Title: Arabidopsis thaliana REM1.4 (Remorin 1.4) [Q9FFA5]

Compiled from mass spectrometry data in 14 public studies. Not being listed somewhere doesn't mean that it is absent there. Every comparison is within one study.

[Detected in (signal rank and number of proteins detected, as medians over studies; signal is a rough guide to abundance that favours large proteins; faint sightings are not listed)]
- seedling; rank 2100 of 5200 (4 studies, 1800 to 2600)
- root; rank 2600 of 6600 (5 studies, 1700 to 4100)
- leaf; rank 2000 of 3700 (1 study)
- seed; rank 4500 of 7800 (1 study)

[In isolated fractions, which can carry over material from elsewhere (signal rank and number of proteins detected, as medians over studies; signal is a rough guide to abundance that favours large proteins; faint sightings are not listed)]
- root, plasma membrane; rank 1300 of 4800 (1 study)

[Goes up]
- nitrogen starvation vs control with nitrogen, in Arabidopsis thaliana Col-0 plants: 5.6× (n=4)
- nitrogen starvation vs control with nitrogen, in atg7 knockout, in Arabidopsis thaliana plants: 2.1× (n=4)
- nitrogen starvation vs control with nitrogen, in atg8 nine-gene mutant, in Arabidopsis thaliana plants: 5.5× (n=4)

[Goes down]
- ciaf1-1 mutant vs wild type Col-0, in leaves of mature rosette of Arabidopsis thaliana: 1.8× (n=2)
- lon1-1 mutant vs wild type Col-0, in 8-day-old dark-grown seedlings of Arabidopsis thaliana: 1.7× (n=3)
- carbon starvation vs control with carbon, in Arabidopsis thaliana Col-0 plants: quantified only in control (n=4)

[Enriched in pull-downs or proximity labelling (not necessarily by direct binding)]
- TurboID-YFP-REM1.2 vs Col-0 without TurboID, both in control medium, in streptavidin pull-downs of biotinylated proteins from five-day-old Arabidopsis thaliana seedlings: quantified only in REM1.2 control (n=3)
- TurboID-YFP-REM1.2 vs Col-0 without TurboID, both in 0.5 M sorbitol for 15 min, in streptavidin pull-downs of biotinylated proteins from five-day-old Arabidopsis thaliana seedlings: quantified only in REM1.2 sorbitol (n=3)